## Rattus norvegicus Slc7a14, Solute carrier family 7, member 14 [D3ZSU3]

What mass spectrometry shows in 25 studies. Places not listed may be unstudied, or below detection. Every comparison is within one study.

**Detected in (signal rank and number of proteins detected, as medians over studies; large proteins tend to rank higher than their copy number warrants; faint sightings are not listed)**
* cultured neuronal cells [no. 1100 of 6300 (1 study)]
* cerebellum molecular layer [no. 1100 of 5100 (1 study)]
* medial amygdala [no. 1400 of 4500 (1 study)]
* cerebellar white matter [no. 1500 of 4900 (1 study)]
* INS-1E cells [no. 2300 of 10000 (1 study)]
* frontal cortex [no. 2000 of 4800 (1 study)]
* hippocampus [no. 1900 of 4400 (9 studies, middle half 1700 to 2200)]
* nucleus accumbens [no. 2200 of 5900 (2 studies, 2000 to 2500)]
* neurointermediate lobe of pituitary [no. 2500 of 7400 (2 studies, 2000 to 3000)]
* neocortex [no. 2000 of 3300 (1 study)]
* brain [no. 2200 of 3900 (3 studies, 1900 to 2700)]
* spinal cord [no. 3000 of 6700 (2 studies, 1500 to 4500)]
* cerebral cortex [no. 2500 of 3900 (1 study)]
* medial prefrontal cortex [no. 3000 of 4500 (1 study)]

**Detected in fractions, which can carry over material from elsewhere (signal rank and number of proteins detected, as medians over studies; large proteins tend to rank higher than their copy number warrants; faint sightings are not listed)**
* brain, synaptic vesicles [no. 130 of 2300 (2 studies, 110 to 140)]
* INS-1E cells, membranes [no. 1100 of 9300 (1 study)]

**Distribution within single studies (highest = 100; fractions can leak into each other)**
* fractions of INS-1E cells: membranes 100, whole 43, nucleus 22, cytoplasm 7

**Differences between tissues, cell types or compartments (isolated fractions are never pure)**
* synaptic vesicle fraction vs synaptosome fraction — Rattus norvegicus brain — 20x higher (n=3)
* cytoplasm vs total lysate — Rattus norvegicus INS-1E cells — 7.6x lower (n=3)
* membrane fraction vs total lysate — Rattus norvegicus INS-1E cells — 1.9x higher (n=3)
* nucleus vs total lysate — Rattus norvegicus INS-1E cells — 2x lower (n=3)